Title: SPTAN1 – Spectrin alpha chain, non-erythrocytic 1, Homo sapiens (entries 1 to 268 of 1608)

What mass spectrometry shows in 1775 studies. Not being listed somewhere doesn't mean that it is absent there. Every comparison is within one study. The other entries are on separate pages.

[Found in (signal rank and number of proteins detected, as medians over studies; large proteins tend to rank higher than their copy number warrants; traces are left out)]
• dorsolateral prefrontal cortex: rank 1 of 2800 (1 study)
• NALM-6 cells: rank 2 of 8100 (1 study)
• Hep3B2.1-7 cells: rank 3 of 6600 (1 study)
• iPSC-derived neuronal cells: rank 4 of 7600 (1 study)
• Huh7 cells (Homo sapiens with SARS coronavirus): rank 4 of 6500 (1 study)
• stem cell-derived cerebral organoids: rank 4 of 5600 (1 study)
• iPSC-derived neural cells: rank 5 of 8300 (1 study)
• LS180 cells: rank 6 of 11000 (1 study)
• synovial membrane: rank 5 of 7000 (1 study)
• cervical squamous cell carcinoma cells: rank 5 of 6300 (1 study)
• testis: rank 5 of 5700 (1 study)
• MEL202 R625G-DEG cells: rank 6 of 7900 (1 study)
• hippocampal graft (Homo sapiens with Mus musculus): rank 6 of 7600 (1 study)
• urothelial tumoroids: rank 5 of 3800 (1 study)
• CHME3 cells: rank 5 of 3800 (1 study)
• KM12L4a cells: rank 7 of 5600 (1 study)
• kidney tubulointerstitium: rank 8 of 6800 (1 study)
• urothelial tumor cells: rank 6 of 3700 (1 study)
• prefrontal cortex: rank 4 of 1600 (3 studies, 1 to 14)
• SW1710 cells: rank 5 of 2500 (1 study)
• SNU-C5 cells: rank 9 of 8000 (1 study)
• SNU-C5 cells (Homo sapiens with Escherichia coli): rank 10 of 9100 (1 study)
• NCM460 cells: rank 4 of 1300 (1 study)
• iPSC-derived retinal pigment epithelium: rank 10 of 7600 (1 study)
• T2 cells: rank 8 of 4700 (1 study)
• NCI-H929 cells: rank 11 of 8500 (1 study)
• Huh7 cells (Homo sapiens with Severe acute respiratory syndrome coronavirus 2): rank 10 of 5900 (2 studies, 8 to 12)
• JJN-3 cells: rank 12 of 8400 (1 study)
• GSC456 glioblastoma stem cells: rank 11 of 7000 (1 study)
• Huh7 cells (Homo sapiens with MERS coronavirus): rank 11 of 6900 (1 study)
• iris: rank 7 of 2800 (1 study)
• MDA-MB-231-LM2 cells: rank 10 of 5600 (1 study)
• cortical organoids: rank 10 of 4800 (5 studies, 3 to 120)
• internal thoracic artery endothelial cells: rank 8 of 3000 (1 study)
• renal proximal tubular epithelial cells: rank 13 of 7500 (1 study)
• renal proximal tubular epithelial cells (Homo sapiens with BK polyomavirus): rank 13 of 7500 (1 study)
• MCF7 and T47D cells: rank 13 of 7400 (1 study)
• osteoblasts: rank 13 of 7100 (1 study)
• SGBS preadipocytes: rank 8 of 2600 (1 study)
• K029A cells: rank 13 of 6600 (1 study)
• VM-Cub-1 cells: rank 8 of 2400 (1 study)
• kidney tubular epithelial cells: rank 16 of 9200 (1 study)
• urothelial cells (Homo sapiens with BK polyomavirus): rank 15 of 7500 (1 study)
• mesangial cells: rank 15 of 6800 (1 study)
• TEX cells: rank 15 of 6800 (1 study)
• lymphoblastoid cells: rank 11 of 3600 (2 studies, 10 to 12)
• A549-hACE2 cells (Homo sapiens with Severe acute respiratory syndrome coronavirus 2): rank 15 of 6700 (1 study)
• naive pluripotent stem cells: rank 12 of 4300 (1 study)
• retinal pigment epithelium: rank 16 of 7100 (1 study)
• OCI-Ly1 cells: rank 17 of 7900 (1 study)
• UPMM3 cells: rank 11 of 3200 (1 study)
• dermal interstitial fluid: rank 7 of 1300 (1 study)
• A549-hACE2 cells: rank 16 of 6700 (1 study)
• urothelial cells: rank 17 of 7500 (1 study)
• luminal progenitor cells: rank 15 of 5800 (1 study)
• osteosarcoma cells: rank 17 of 7100 (1 study)
• LS1034 cells: rank 18 of 7900 (1 study)
• HCA2 fibroblasts: rank 9 of 2000 (1 study)
• HFFF-TERT fibroblasts (Homo sapiens with Vaccinia virus): rank 17 of 6900 (2 studies, 14 to 20)
• HFFF-TERT fibroblasts: rank 17 of 6900 (2 studies, 14 to 20)
• fibroblasts (Homo sapiens with Human betaherpesvirus 5): rank 17 of 6900 (1 study)
• ABC-1 cells: rank 12 of 3300 (1 study)
• LM2 cells: rank 18 of 7400 (1 study)
• GP2d cells: rank 17 of 6200 (1 study)
• valve interstitial cells: rank 19 of 7600 (1 study)
• embryoid bodies: rank 19 of 7200 (1 study)
• 1321N1 cells: rank 24 of 11000 (1 study)
• OKF6/TERT1 cells: rank 15 of 4100 (1 study)
• RC-K8 cells: rank 21 of 7800 (1 study)
• HK-2 cells (Homo sapiens with Severe acute respiratory syndrome coronavirus 2): rank 16 of 4300 (1 study)
• pancreatic duct-like organoids: rank 18 of 5200 (2 studies, 15 to 20)
• pericytes (Homo sapiens with Severe acute respiratory syndrome coronavirus 2): rank 20 of 6500 (1 study)
• pericytes (Homo sapiens with Human immunodeficiency virus 1 with Severe acute respiratory syndrome coronavirus 2): rank 20 of 6500 (1 study)
• craniopharyngioma: rank 15 of 3600 (1 study)
• HaCaT cells (Homo sapiens with Human alphaherpesvirus 1): rank 19 of 5800 (1 study)
• HFFF-TERT fibroblasts (Homo sapiens with human cytomegalovirus): rank 19 of 5800 (1 study)
• A549 cells (Homo sapiens with Simian adenovirus Y25 with Severe acute respiratory syndrome coronavirus 2): rank 20 of 6400 (1 study)
• tubulointerstitium: rank 9 of 1300 (1 study)
• pancreatic neuroendocrine neoplasm: rank 21 of 7000 (1 study)
• UPMM2 cells: rank 14 of 3000 (1 study)
• HepAD38 cells: rank 17 of 4400 (1 study)
• iPS cells: rank 15 of 3400 (5 studies, 10 to 600)
• Caco-2 cells (Homo sapiens with Severe acute respiratory syndrome coronavirus 2): rank 18 of 5100 (4 studies, 6 to 30)
• SK-N-SH cells (Homo sapiens with Severe acute respiratory syndrome coronavirus 2): rank 18 of 4600 (1 study)
• SW480 and SW620 cells: rank 16 of 3700 (1 study)
• NCI-H1568 cells: rank 23 of 7200 (1 study)
• meningioma: rank 9 of 1100 (3 studies, 7 to 40)
• liver microtissues: rank 10 of 1300 (1 study)
• liver spheroids: rank 17 of 3700 (2 studies, 9 to 25)
• giant cell tumor of bone cells: rank 24 of 7000 (1 study)
• N/TERT-1 keratinocytes: rank 24 of 6900 (1 study)
• Hs 578T cells: rank 22 of 5600 (2 studies, 22 to 23)
• KBM-7 cells: rank 27 of 7500 (1 study)
• lymph node perfusate: rank 12 of 1500 (1 study)
• TIG-3 cells: rank 26 of 6700 (1 study)
• adipocytes: rank 20 of 3700 (2 studies, 6 to 33)
• A549 cells (Homo sapiens with Human adenovirus C serotype 5): rank 24 of 5600 (1 study)
• astrocytes (Homo sapiens with Severe acute respiratory syndrome coronavirus 2): rank 24 of 5600 (1 study)
• astrocytes (Homo sapiens with Human immunodeficiency virus 1 with Severe acute respiratory syndrome coronavirus 2): rank 24 of 5600 (1 study)
• lentoid bodies: rank 30 of 8700 (1 study)
• iPSC-derived astrocytes (Homo sapiens with JC polyomavirus): rank 28 of 7600 (1 study)
• HLE-B3 cells: rank 22 of 4600 (1 study)
• C-28/I2 cells: rank 20 of 3800 (1 study)
• MRC-5 cells (Homo sapiens with Simian adenovirus Y25 with Severe acute respiratory syndrome coronavirus 2): rank 25 of 5900 (1 study)
• 1BR3-hTERT cells: rank 28 of 7400 (1 study)
• SU.86.86 cells: rank 29 of 7900 (1 study)
• ovarian clear cell carcinoma cells: rank 26 of 6100 (1 study)
• iPSC-derived cardioids: rank 23 of 4600 (1 study)
• naive T cells: rank 25 of 5400 (1 study)
• HCCLM3 cells: rank 26 of 5800 (1 study)
• low-grade serous ovarian cancer cells: rank 20 of 3400 (1 study)
• breast cell lines: rank 17 of 2300 (1 study)
• synovial fibroblasts: rank 22 of 4100 (2 studies, 14 to 31)
• AC16 cells (Homo sapiens with Severe acute respiratory syndrome coronavirus 2): rank 24 of 4400 (1 study)
• pericytes: rank 30 of 6500 (1 study)
• fibroblasts (Homo sapiens with Murine respirovirus): rank 32 of 7300 (1 study)
• TT cells: rank 34 of 8100 (1 study)
• HFFF2 cells: rank 31 of 6700 (1 study)
• adipose tissue mast cells: rank 21 of 3000 (1 study)
• fibroblasts (Homo sapiens with human cytomegalovirus): rank 32 of 6600 (1 study)
• KMS-34 cells: rank 27 of 4700 (1 study)
• midbrain organoids: rank 26 of 4400 (2 studies, 26 to 27)
• 293T cells (Homo sapiens with Severe acute respiratory syndrome coronavirus 2): rank 35 of 7600 (1 study)
• MDA-MB-468 cells: rank 31 of 5600 (5 studies, 17 to 250)
• Ewing sarcoma xenograft tumors (Homo sapiens with Mus musculus): rank 31 of 5600 (1 study)
• glomerulus: rank 16 of 1400 (5 studies, 12 to 150)
• RERF-LC-KJ cells: rank 24 of 3300 (1 study)
• liver sinusoidal endothelial cells: rank 35 of 6800 (1 study)
• glioblastoma tumor: rank 24 of 3100 (1 study)
• stem cell-derived cardiomyocyte aggregates: rank 27 of 4000 (1 study)
• enteroids: rank 35 of 6300 (1 study)
• low-grade serous ovarian carcinoma cell lines: rank 33 of 5500 (1 study)
• hippocampus: rank 29 of 4100 (4 studies, 3 to 220)
• HFFF2 cells (Homo sapiens with Human betaherpesvirus 5): rank 38 of 6800 (1 study)
• HBLAK cells: rank 23 of 2400 (1 study)
• dermal lymphatic endothelial cells: rank 32 of 4600 (1 study)
• KYSE-270 cells: rank 43 of 8300 (1 study)
• SNU-423 cells: rank 39 of 6600 (1 study)
• Tig120 fibroblasts: rank 29 of 3500 (1 study)
• dermis: rank 24 of 2300 (3 studies, 16 to 290)
• coronary artery: rank 15 of 880 (1 study)
• WM239A cells: rank 43 of 7200 (1 study)
• intestinal epithelial cell monolayers: rank 38 of 5500 (1 study)
• differentiated neural progenitor cells: rank 40 of 5900 (1 study)
• gastric cancer cell lines: rank 45 of 7500 (1 study)
• CD4+CCR6+ T cells: rank 37 of 5000 (1 study)
• cancer cell lines: rank 44 of 6900 (2 studies, 13 to 75)
• HFFF-TERT fibroblasts (Homo sapiens with Human betaherpesvirus 5): rank 44 of 7000 (2 studies, 24 to 65)
• bronchial epithelial cells (Homo sapiens with Severe acute respiratory syndrome coronavirus 2): rank 39 of 5400 (1 study)
• visceral adipose tissue: rank 26 of 2300 (3 studies, 20 to 82)
• UPMD2 cells: rank 31 of 3200 (1 study)
• hepatic stellate cells: rank 45 of 6400 (1 study)
• pluripotent stem cell-derived neurons: rank 36 of 4100 (1 study)
• WI-38 cells: rank 29 of 2500 (1 study)
• MOLT-4 cells: rank 44 of 5600 (2 studies, 30 to 57)
• bladder cancer cell lines: rank 41 of 4900 (1 study)
• cerebellum: rank 36 of 3700 (5 studies, 1 to 100)
• bronchial epithelial cells (Homo sapiens with Severe acute respiratory syndrome-related coronavirus): rank 44 of 5400 (1 study)
• left atrial appendage: rank 28 of 2200 (1 study)
• meibomian gland carcinoma cells: rank 37 of 3800 (1 study)
• myospheres: rank 30 of 2500 (1 study)
• A549 cells (Homo sapiens with Severe acute respiratory syndrome coronavirus 2): rank 40 of 4100 (4 studies, 19 to 380)
• SKOV3-IP1 cells: rank 50 of 6300 (1 study)
• tumor: rank 50 of 6200 (1 study)
• kidney tubules: rank 45 of 5000 (1 study)
• pleura: rank 48 of 5500 (1 study)
• JeKo-1 cells: rank 48 of 5500 (1 study)
• Patu-T cells: rank 34 of 2800 (1 study)
• ERα-CALUX cells: rank 45 of 4700 (1 study)
• pancreatic tumor epithelium: rank 37 of 3200 (1 study)
• bone marrow stromal stem cells: rank 40 of 3700 (1 study)
• embryonic stem cells: rank 56 of 7100 (6 studies, 16 to 860)
• metastatic tumor: rank 31 of 2100 (1 study)
• proximal tubular epithelial cells: rank 55 of 6400 (1 study)
• A-498 cells: rank 50 of 5300 (2 studies, 10 to 91)
• T-ALL cells: rank 48 of 4800 (2 studies, 14 to 82)
• AsPC-1 cells: rank 44 of 4000 (3 studies, 36 to 68)
• 92-1 cells: rank 38 of 2900 (1 study)
• Panc 10.05 cells: rank 52 of 5500 (1 study)
• SF188 cells: rank 37 of 2800 (1 study)
• SW1990 cells: rank 59 of 7000 (1 study)
• melanoma: rank 61 of 7300 (3 studies, 49 to 640)
• memory T cells: rank 53 of 5500 (1 study)
• iPSC-derived myoblasts: rank 54 of 5700 (1 study)
• D283 Med cells: rank 71 of 9600 (1 study)
• COR-L24 cells: rank 67 of 8500 (1 study)
• PNT1A cells: rank 53 of 5300 (1 study)
• SK-OV-3 cells: rank 46 of 3900 (5 studies, 32 to 450)
• right atrium: rank 54 of 5200 (2 studies, 15 to 92)
• Kasumi-1 cells: rank 52 of 5000 (2 studies, 22 to 83)
• skin mast cells: rank 40 of 2900 (1 study)
• BeWo b30 cells: rank 47 of 4000 (1 study)
• coronary artery smooth muscle cells: rank 46 of 3600 (2 studies, 38 to 53)
• bone marrow mesenchymal stem cells: rank 48 of 4000 (3 studies, 22 to 880)
• podocytes: rank 40 of 2700 (2 studies, 28 to 51)
• colon mucosa: rank 48 of 3700 (4 studies, 23 to 89)
• A549 cells (Homo sapiens with Influenza A virus): rank 66 of 7100 (4 studies, 43 to 630)
• organotypic epidermis: rank 66 of 6700 (1 study)
• nasal epithelium ALI culture: rank 54 of 4300 (1 study)
• motor cortex: rank 46 of 3000 (1 study)
• frontal cortex: rank 50 of 3500 (6 studies, 5 to 130)
• SD-1 cells: rank 66 of 5700 (1 study)
• Purkinje cells: rank 51 of 3400 (1 study)
• HBEC3-KT cells: rank 60 of 4600 (1 study)
• SK-N-BE(2) cells (Homo sapiens with Human alphaherpesvirus 3): rank 66 of 5600 (1 study)
• mammary epithelial and breast cancer cell lines: rank 58 of 4300 (1 study)
• hTERT RPE-1 cells: rank 75 of 7100 (3 studies, 8 to 310)
• ACH-3P cells: rank 46 of 2600 (1 study)
• A549 cells (Homo sapiens with Influenza B virus): rank 66 of 5300 (1 study)
• brain: rank 60 of 4300 (6 studies, 7 to 79)
• exocrine pancreas parenchyma: rank 70 of 5900 (1 study)
• iPSC-derived cardiac cells: rank 76 of 6800 (1 study)
• umbilical cord blood: rank 43 of 2200 (1 study)
• temporal cortex: rank 64 of 4800 (2 studies, 49 to 80)
• cerebral cortex: rank 64 of 4600 (6 studies, 2 to 110)
• U2OS cells: rank 65 of 4800 (20 studies, middle half 32 to 550)
• MD55A3 cells: rank 83 of 7700 (1 study)
• conventional CD4+ T cells: rank 52 of 3000 (1 study)
• RS4;11 cells: rank 73 of 5800 (1 study)
• Huh7 cells: rank 78 of 6500 (14 studies, middle half 14 to 260)
• nasal epithelium ALI culture (Homo sapiens with Severe acute respiratory syndrome coronavirus 2): rank 63 of 4300 (1 study)
• cerebellar cortex: rank 32 of 1100 (2 studies, 3 to 62)
• WM-266-4 cells: rank 48 of 2500 (1 study)
• choroid plexus organoids: rank 77 of 6300 (1 study)
• CCRF-CEM cells: rank 59 of 3600 (1 study)
• Expi293F cells: rank 57 of 3400 (1 study)
• RD cells (Homo sapiens with Enterovirus A71): rank 50 of 2600 (1 study)
• ileum: rank 59 of 3500 (1 study)
• spleen: rank 57 of 3200 (1 study)
• A549 cells: rank 79 of 6200 (33 studies, middle half 30 to 330)
• pancreatic stroma: rank 74 of 5300 (1 study)
• low-density neutrophils: rank 58 of 3200 (1 study)
• KG-1a cells: rank 79 of 6000 (1 study)
• subcutaneous adipose tissue: rank 57 of 3100 (4 studies, 27 to 110)
• NUGC cells: rank 49 of 2200 (1 study)
• adrenal medulla: rank 51 of 2400 (1 study)
• peripheral blood mononuclear cells: rank 81 of 5900 (5 studies, 9 to 750)
• SUIT-2.028 cells: rank 44 of 1700 (1 study)
• brain microvascular endothelial cells: rank 74 of 4900 (5 studies, 69 to 380)
• BT-549 cells: rank 82 of 5900 (4 studies, 25 to 1100)
• DKFZ-BT66 cells: rank 81 of 5700 (1 study)
• DKFZ-BT40 cells: rank 81 of 5600 (1 study)
• olfactory bulb: rank 60 of 3000 (2 studies, 5 to 110)
• WaGa cells (Homo sapiens with Merkel cell polyomavirus): rank 70 of 4200 (1 study)
• medulloblastoma: rank 96 of 7700 (2 studies, 53 to 140)
• 1411H cells: rank 50 of 2100 (1 study)
• substantia nigra: rank 62 of 3200 (4 studies, 4 to 160)
• brown adipocytes: rank 61 of 3100 (1 study)
• mitral valve: rank 48 of 1900 (2 studies, 13 to 83)
• myoblasts (Homo sapiens with Zika virus): rank 64 of 3300 (1 study)
• epiretinal membrane: rank 38 of 1200 (1 study)
• PeTa cells: rank 68 of 3700 (1 study)
• ReN-derived astrocytes: rank 55 of 2300 (1 study)
• activated CD4+ T cells: rank 67 of 3400 (1 study)
• UM-UC-3 cells: rank 74 of 4100 (2 studies, 35 to 110)
• retina: rank 74 of 4100 (2 studies, 12 to 140)
• MKL-1 cells (Homo sapiens with Merkel cell polyomavirus): rank 74 of 3900 (1 study)
• ovarian carcinoma: rank 79 of 4400 (1 study)
• GAMG cells: rank 100 of 7000 (2 studies, 79 to 120)
• honeycomb cyst airway: rank 71 of 3500 (1 study)
• CD3+ T cells: rank 67 of 3100 (1 study)
• MDA-MB-231 cells: rank 78 of 4100 (40 studies, middle half 37 to 290)
• RPTEC/TERT1 cells: rank 70 of 3300 (2 studies, 59 to 80)
• temporal lobe: rank 74 of 3800 (1 study)
• U251 cells: rank 90 of 5400 (3 studies, 71 to 580)
• middle temporal gyrus: rank 71 of 3200 (1 study)
• white matter: rank 57 of 2000 (6 studies, 3 to 120)
• lung tumor: rank 88 of 4700 (5 studies, 13 to 600)